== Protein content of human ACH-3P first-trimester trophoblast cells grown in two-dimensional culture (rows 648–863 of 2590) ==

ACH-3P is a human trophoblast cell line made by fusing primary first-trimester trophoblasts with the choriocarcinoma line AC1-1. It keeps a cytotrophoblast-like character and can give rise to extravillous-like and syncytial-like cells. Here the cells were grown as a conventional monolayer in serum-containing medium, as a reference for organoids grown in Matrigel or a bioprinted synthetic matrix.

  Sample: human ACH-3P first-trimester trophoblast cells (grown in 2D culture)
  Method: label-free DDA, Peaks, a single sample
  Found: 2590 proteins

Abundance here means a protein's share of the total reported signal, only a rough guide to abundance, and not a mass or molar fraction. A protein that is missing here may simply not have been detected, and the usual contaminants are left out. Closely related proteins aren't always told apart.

  PPT1 (Palmitoyl-protein thioesterase 1) [A0A2C9F2P4] | 0.022%
  U2SURP (U2 snRNP-associated SURP motif-containing protein) [O15042] | 0.022%
  FAF2 (FAS-associated factor 2) [Q96CS3] | 0.022%
  OSTF1 (Osteoclast-stimulating factor 1) [Q92882] | 0.022%
  GRB2 (Growth factor receptor-bound protein 2) [P62993] | 0.022%
  CSNK2A1 (Casein kinase II subunit alpha) [P68400] | 0.022%
  ATP6V1E1 (V-type proton ATPase subunit E 1) [P36543] | 0.022%
  PSMA3 (Proteasome subunit alpha type-3) [P25788] | 0.022%
  SLC7A4 (Cationic amino acid transporter 4) [O43246] | 0.022%
  EIF1B (Eukaryotic translation initiation factor 1b) [O60739] | 0.022%
  CSNK2A3 (Casein kinase II subunit alpha 3) [Q8NEV1] | 0.021%
  CALU (Calumenin) [O43852] | 0.021%
  MAP4 (Microtubule-associated protein 4) [P27816] | 0.021%
  RPS11 (Small ribosomal subunit protein uS17) [P62280] | 0.021%
  PCNA (Proliferating cell nuclear antigen) [P12004] | 0.021%
  AHSA1 (Activator of 90 kDa heat shock protein ATPase homolog 1) [O95433] | 0.021%
  EGFR (Epidermal growth factor receptor) [P00533] | 0.021%
  DTYMK (Thymidylate kinase) [P23919] | 0.021%
  RPS10P5 (Putative ribosomal protein eS10-like) [Q9NQ39] | 0.021%
  GLRX5 (Glutaredoxin-related protein 5, mitochondrial) [Q86SX6] | 0.021%
  TMED9 (Transmembrane emp24 domain-containing protein 9) [Q9BVK6] | 0.021%
  ALDH18A1 (Delta-1-pyrroline-5-carboxylate synthase) [P54886] | 0.021%
  RPL11 (Large ribosomal subunit protein uL5) [P62913] | 0.021%
  GCLM (Glutamate--cysteine ligase regulatory subunit) [P48507] | 0.021%
  PGM1 (Phosphoglucomutase-1) [P36871] | 0.021%
  DPY30 (Protein dpy-30 homolog) [Q9C005] | 0.021%
  HADHA (enoyl-CoA hydratase) [H0YFD6] | 0.021%
  RUVBL1 (RuvB-like 1) [Q9Y265] | 0.021%
  PAK2 (Serine/threonine-protein kinase PAK 2) [Q13177] | 0.021%
  SMC2 (Structural maintenance of chromosomes protein 2) [O95347] | 0.021%
  ITGA6 (Integrin alpha-6) [P23229] | 0.021%
  SEPHS1 (Selenide, water dikinase 1) [P49903] | 0.021%
  USP14 (Ubiquitin carboxyl-terminal hydrolase 14) [P54578] | 0.021%
  ZMPSTE24 (CAAX prenyl protease 1 homolog) [O75844] | 0.021%
  CLIC1 (Chloride intracellular channel protein 1) [O00299] | 0.021%
  HMX3 (Homeobox protein HMX3) [A6NHT5] | 0.021%
  DNM1L (Dynamin-1-like protein) [O00429] | 0.021%
  SSR4 (Translocon-associated protein subunit delta) [P51571] | 0.021%
  EIF4A3 (Eukaryotic initiation factor 4A-III) [P38919] | 0.02%
  SNAP23 (Synaptosomal-associated protein 23) [O00161] | 0.02%
  CD2AP (CD2-associated protein) [Q9Y5K6] | 0.02%
  EIF3D (Eukaryotic translation initiation factor 3 subunit D) [O15371] | 0.02%
  CARS1 (Cysteine--tRNA ligase, cytoplasmic) [P49589] | 0.02%
  MYCBP (c-Myc-binding protein) [Q99417] | 0.02%
  TRIP10 (Cdc42-interacting protein 4) [Q15642] | 0.02%
  STRAP (Serine-threonine kinase receptor-associated protein) [Q9Y3F4] | 0.02%
  RPS27L (40S ribosomal protein S27) [C9JLI6] | 0.02%
  RPL26 (Large ribosomal subunit protein uL24) [P61254] | 0.02%
  PSME2 (Proteasome activator subunit 2) [A0A087X1Z3] | 0.02%
  DCTPP1 (dCTP pyrophosphatase 1) [Q9H773] | 0.02%
  TARDBP (TAR DNA-binding protein 43) [Q13148] | 0.02%
  AIMP2 (Aminoacyl tRNA synthase complex-interacting multifunctional protein 2) [Q13155] | 0.02%
  NCBP1 (Nuclear cap-binding protein subunit 1) [Q09161] | 0.02%
  TIMM44 (Translocase of inner mitochondrial membrane 44) [M0QXU7] | 0.02%
  DSTN (Destrin) [P60981] | 0.02%
  UBTF (Nucleolar transcription factor 1) [P17480] | 0.02%
  EIF6 (Eukaryotic translation initiation factor 6) [P56537] | 0.02%
  J3QQQ9 (KOW domain-containing protein) | 0.02%
  COPA (Coatomer subunit alpha) [P53621] | 0.019%
  PSMB7 (Proteasome subunit beta type-7) [Q99436] | 0.019%
  EDC4 (Enhancer of mRNA-decapping protein 4) [Q6P2E9] | 0.019%
  SRSF10 (Serine/arginine-rich splicing factor 10) [O75494] | 0.019%
  NCAPD2 (Condensin complex subunit 1) [Q15021] | 0.019%
  TMCO1 (Calcium load-activated calcium channel) [Q9UM00] | 0.019%
  HNRNPL (Heterogeneous nuclear ribonucleoprotein L) [P14866] | 0.019%
  RPS21 (40S ribosomal protein S21) [Q8WVC2] | 0.019%
  ARPC2 (Actin-related protein 2/3 complex subunit 2) [O15144] | 0.019%
  MTREX (Exosome RNA helicase MTR4) [P42285] | 0.019%
  CSNK2B (Casein kinase II subunit beta) [Q5SRQ6] | 0.019%
  LTA4H (Leukotriene A-4 hydrolase) [P09960] | 0.019%
  DCTN2 (Dynactin subunit 2) [Q13561] | 0.019%
  YBX3 (Y-box-binding protein 3) [P16989] | 0.019%
  SUPT16H (FACT complex subunit SPT16) [Q9Y5B9] | 0.019%
  LRRC47 (Leucine-rich repeat-containing protein 47) [Q8N1G4] | 0.019%
  ST13P4 (Putative protein FAM10A4) [Q8IZP2] | 0.019%
  BTF3L4 (Transcription factor BTF3 homolog 4) [Q96K17] | 0.019%
  ATP5PD (ATP synthase peripheral stalk subunit d, mitochondrial) [O75947] | 0.019%
  FAM50A (Protein FAM50A) [Q14320] | 0.019%
  DNAJB11 (DnaJ homolog subfamily B member 11) [Q9UBS4] | 0.019%
  ABHD11 (sn-1-specific diacylglycerol lipase ABHD11) [Q8NFV4] | 0.018%
  NUP205 (Nuclear pore complex protein Nup205) [Q92621] | 0.018%
  BTF3 (Transcription factor BTF3) [P20290] | 0.018%
  PSMD8 (26S proteasome non-ATPase regulatory subunit 8) [A0A8V8TQ44] | 0.018%
  KDELR2 (ER lumen protein-retaining receptor 2) [P33947] | 0.018%
  UPF1 (Regulator of nonsense transcripts 1) [Q92900] | 0.018%
  RCC1 (Regulator of chromosome condensation 1) [C9JW69] | 0.018%
  HNRNPDL (Heterogeneous nuclear ribonucleoprotein D-like) [O14979] | 0.018%
  LRP2 (Low-density lipoprotein receptor-related protein 2) [P98164] | 0.018%
  BAX (Apoptosis regulator BAX) [Q07812] | 0.018%
  HEATR1 (HEAT repeat-containing protein 1) [Q9H583] | 0.018%
  HSD17B10 (3-hydroxyacyl-CoA dehydrogenase type-2) [Q99714] | 0.018%
  B4DEV8 (Proteasome subunit alpha type) | 0.018%
  UFC1 (Ubiquitin-fold modifier-conjugating enzyme 1) [Q9Y3C8] | 0.018%
  CAPZB (F-actin-capping protein subunit beta) [P47756] | 0.018%
  FLII (Protein flightless-1 homolog) [Q13045] | 0.018%
  RBMXL1 (RNA binding motif protein, X-linked-like-1) [Q96E39] | 0.018%
  LRRFIP1 (Leucine-rich repeat flightless-interacting protein 1) [Q32MZ4] | 0.018%
  PGLS (6-phosphogluconolactonase) [O95336] | 0.018%
  PSMB5 (Proteasome subunit beta type-5) [P28074] | 0.018%
  HDDC2 (5'-deoxynucleotidase HDDC2) [Q7Z4H3] | 0.018%
  MCM3 (DNA replication licensing factor MCM3) [P25205] | 0.017%
  ATP1A4 (Sodium/potassium-transporting ATPase subunit alpha-4) [Q13733] | 0.017%
  AHCYL1 (S-adenosylhomocysteine hydrolase-like protein 1) [O43865] | 0.017%
  CDH1 (Cadherin-1) [P12830] | 0.017%
  PNN (Pinin) [Q9H307] | 0.017%
  SNRPD1 (Small nuclear ribonucleoprotein Sm D1) [P62314] | 0.017%
  P4HA1 (Prolyl 4-hydroxylase subunit alpha-1) [P13674] | 0.017%
  CUTA (Protein CutA) [O60888] | 0.017%
  GET3 (ATPase GET3) [O43681] | 0.017%
  GALT (Galactose-1-phosphate uridylyltransferase) [P07902] | 0.017%
  NUP214 (Nucleoporin 214) [A0A494C1F2] | 0.017%
  RPF2 (Ribosome production factor 2 homolog) [Q9H7B2] | 0.017%
  HNRNPR (Heterogeneous nuclear ribonucleoprotein R) [O43390] | 0.017%
  PPM1G (Protein phosphatase 1G) [O15355] | 0.017%
  SQSTM1 (Sequestosome-1) [Q13501] | 0.017%
  NLN (Neurolysin, mitochondrial) [Q9BYT8] | 0.017%
  RPRD1B (Regulation of nuclear pre-mRNA domain-containing protein 1B) [Q9NQG5] | 0.017%
  SMARCC1 (SWI/SNF complex subunit SMARCC1) [Q92922] | 0.017%
  PDCD5 (Programmed cell death protein 5) [O14737] | 0.017%
  SLC25A24 (Mitochondrial adenyl nucleotide antiporter SLC25A24) [Q6NUK1] | 0.017%
  SF1 (Splicing factor 1) [Q15637] | 0.017%
  ARF3 (ADP-ribosylation factor 3) [P61204] | 0.017%
  HSP90B2P (Putative endoplasmin-like protein) [Q58FF3] | 0.017%
  SDHA (Succinate dehydrogenase [ubiquinone] flavoprotein subunit, mitochondrial) [D6RFM5] | 0.017%
  SEPTIN9 (Septin-9) [Q9UHD8] | 0.017%
  GNL3 (Guanine nucleotide-binding protein-like 3) [Q9BVP2] | 0.017%
  SUMF2 (Sulfatase modifying factor 2) [J3KQJ1] | 0.017%
  COPS2 (COP9 signalosome complex subunit 2) [P61201] | 0.017%
  HADH (Hydroxyacyl-coenzyme A dehydrogenase, mitochondrial) [Q16836] | 0.017%
  BANF1 (Barrier-to-autointegration factor) [O75531] | 0.017%
  ECPAS (Proteasome adapter and scaffold protein ECM29) [Q5VYK3] | 0.017%
  RBM25 (RNA-binding protein 25) [P49756] | 0.017%
  MPZL1 (Myelin protein zero-like protein 1) [O95297] | 0.017%
  ELAVL1 (ELAV-like protein 1) [Q15717] | 0.017%
  MCM2 (DNA replication licensing factor MCM2) [H0Y8E6] | 0.017%
  BYSL (Bystin) [Q13895] | 0.017%
  BCAP31 (B-cell receptor-associated protein 31) [P51572] | 0.017%
  SF3B4 (Splicing factor 3B subunit 4) [Q15427] | 0.016%
  YWHAQ (14-3-3 protein theta) [P27348] | 0.016%
  LASP1 (LIM and SH3 domain protein 1) [Q14847] | 0.016%
  RAD50 (DNA repair protein RAD50) [Q92878] | 0.016%
  RBM12 (RNA-binding protein 12) [Q9NTZ6] | 0.016%
  TSN (Translin) [Q15631] | 0.016%
  AHCYL2 (Adenosylhomocysteinase 3) [Q96HN2] | 0.016%
  BAZ1B (Tyrosine-protein kinase BAZ1B) [Q9UIG0] | 0.016%
  FARSA (Phenylalanine--tRNA ligase alpha subunit) [Q9Y285] | 0.016%
  HACD3 (Very-long-chain (3R)-3-hydroxyacyl-CoA dehydratase 3) [Q9P035] | 0.016%
  FADS2 (Acyl-CoA 6-desaturase) [O95864] | 0.016%
  TWF1 (Twinfilin-1) [Q12792] | 0.016%
  FXR1 (FMR1 autosomal homolog 1) [E9PFF5] | 0.016%
  PDXDC1 (Pyridoxal-dependent decarboxylase domain-containing protein 1) [Q6P996] | 0.016%
  FKBP1A (Peptidyl-prolyl cis-trans isomerase FKBP1A) [P62942] | 0.016%
  ATP4A (Potassium-transporting ATPase alpha chain 1) [P20648] | 0.016%
  CHERP (Calcium homeostasis endoplasmic reticulum protein) [Q8IWX8] | 0.016%
  DSG2 (Desmoglein-2) [Q14126] | 0.016%
  ATP5MF (ATP synthase F(0) complex subunit f, mitochondrial) [P56134] | 0.016%
  SRRT (Serrate RNA effector molecule homolog) [Q9BXP5] | 0.016%
  IPO9 (Importin-9) [Q96P70] | 0.016%
  S100P (Protein S100-P) [P25815] | 0.016%
  CTTN (Src substrate cortactin) [Q14247] | 0.016%
  ABCF1 (ATP-binding cassette sub-family F member 1) [Q8NE71] | 0.015%
  PDIA4 (Protein disulfide-isomerase A4) [P13667] | 0.015%
  ACTN4 (Alpha-actinin-4) [O43707] | 0.015%
  LIN28B (Lin-28 homolog B) [A0A1B0GVD3] | 0.015%
  ALAD (Delta-aminolevulinic acid dehydratase) [P13716] | 0.015%
  TBRG4 (FAST kinase domain-containing protein 4) [Q969Z0] | 0.015%
  HMBS (hydroxymethylbilane synthase) [A0A8I5KXV4] | 0.015%
  TNPO1 (Transportin-1) [Q92973] | 0.015%
  MRE11 (Double-strand break repair protein MRE11) [P49959] | 0.015%
  TMED7 (Transmembrane emp24 domain-containing protein 7) [Q9Y3B3] | 0.015%
  SSR1 (Translocon-associated protein subunit alpha) [P43307] | 0.015%
  TM9SF4 (Transmembrane 9 superfamily member 4) [Q92544] | 0.015%
  TARS3 (Threonine--tRNA ligase 2, cytoplasmic) [A2RTX5] | 0.015%
  RPS4X (Small ribosomal subunit protein eS4, X isoform) [P62701] | 0.015%
  A0A0J9YW13 (RNA-binding protein 8A) | 0.015%
  PSPC1 (Paraspeckle component 1) [Q8WXF1] | 0.015%
  ABCE1 (ATP-binding cassette sub-family E member 1) [P61221] | 0.015%
  SEC61A1 (SEC61 translocon subunit alpha 1) [A0A8V8TMZ3] | 0.015%
  RBM39 (RNA-binding protein 39) [Q14498] | 0.015%
  SMC3 (Structural maintenance of chromosomes protein 3) [Q9UQE7] | 0.015%
  RFK (Riboflavin kinase) [Q969G6] | 0.015%
  ARID3C (AT-rich interaction domain 3C) [A0A8I5QL24] | 0.015%
  MYO18A (Unconventional myosin-XVIIIa) [Q92614] | 0.015%
  PSMA2 (Proteasome subunit alpha type-2) [P25787] | 0.015%
  NUP133 (Nuclear pore complex protein Nup133) [Q8WUM0] | 0.015%
  PPP1R13L (RelA-associated inhibitor) [Q8WUF5] | 0.015%
  AK2 (Adenylate kinase 2, mitochondrial) [F8W1A4] | 0.015%
  NANS (N-acetylneuraminate-9-phosphate synthase) [Q9NR45] | 0.015%
  HAT1 (Histone acetyltransferase type B catalytic subunit) [O14929] | 0.015%
  ECI1 (Enoyl-CoA delta isomerase 1, mitochondrial) [P42126] | 0.015%
  EMD (Emerin) [P50402] | 0.015%
  PRKRA (Protein activator of interferon induced protein kinase EIF2AK2) [A0A7I2V5H3] | 0.014%
  TJP1 (Tight junction protein 1) [G3V1L9] | 0.014%
  SAMM50 (Sorting and assembly machinery component 50 homolog) [Q9Y512] | 0.014%
  SUGT1 (Protein SGT1 homolog) [Q9Y2Z0] | 0.014%
  SEC23B (Protein transport protein Sec23B) [Q15437] | 0.014%
  POLR1C (DNA-directed RNA polymerases I and III subunit RPAC1) [O15160] | 0.014%
  WDR12 (Ribosome biogenesis protein WDR12) [Q9GZL7] | 0.014%
  TEX10 (Testis-expressed protein 10) [Q9NXF1] | 0.014%
  MRPS7 (Small ribosomal subunit protein uS7m) [Q9Y2R9] | 0.014%
  RBM4 (RNA-binding protein 4) [Q9BWF3] | 0.014%
  TOMM70 (Mitochondrial import receptor subunit TOM70) [O94826] | 0.014%
  SMARCA5 (SWI/SNF-related matrix-associated actin-dependent regulator of chromatin subfamily A member 5) [O60264] | 0.014%
  FABP5 (Fatty acid-binding protein 5) [Q01469] | 0.014%
  VBP1 (Prefoldin subunit 3) [P61758] | 0.014%
  PRPF40A (Pre-mRNA-processing factor 40 homolog A) [O75400] | 0.014%
  ETF1 (Eukaryotic peptide chain release factor subunit 1) [B7Z7P8] | 0.014%
  PSME3 (Proteasome activator complex subunit 3) [P61289] | 0.014%
  POFUT1 (GDP-fucose protein O-fucosyltransferase 1) [Q9H488] | 0.014%
  SAE1 (SUMO-activating enzyme subunit 1) [Q9UBE0] | 0.014%
  SEC22B (Vesicle-trafficking protein SEC22b) [O75396] | 0.014%
  SEPTIN11 (Septin) [D6RGI3] | 0.014%
  DAP3 (Small ribosomal subunit protein mS29) [P51398] | 0.014%
  SLC25A5 (ADP/ATP translocase 2) [P05141] | 0.014%
  CAPNS1 (Calpain small subunit 1) [A0A075B7C0] | 0.014%
  RPS6 (Small ribosomal subunit protein eS6) [P62753] | 0.014%